== murA UDP-N-acetylglucosamine 1-carboxyvinyltransferase, Pseudomonas putida [Q88P88] ==

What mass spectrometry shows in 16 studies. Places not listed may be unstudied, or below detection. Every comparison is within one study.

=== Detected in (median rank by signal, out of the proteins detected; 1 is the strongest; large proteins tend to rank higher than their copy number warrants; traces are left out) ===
- cultured cells — rank 270 of 2000 (15 studies, middle half 230 to 310)

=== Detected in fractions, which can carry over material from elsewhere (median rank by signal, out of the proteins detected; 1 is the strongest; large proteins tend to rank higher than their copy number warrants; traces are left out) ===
- cultured cells, membranes — rank 270 of 2400 (1 study)

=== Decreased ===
- Pseudomonas putida KT2440 wild-type strain cultures | acetate vs glucose as carbon source | 1.6-fold (n=3)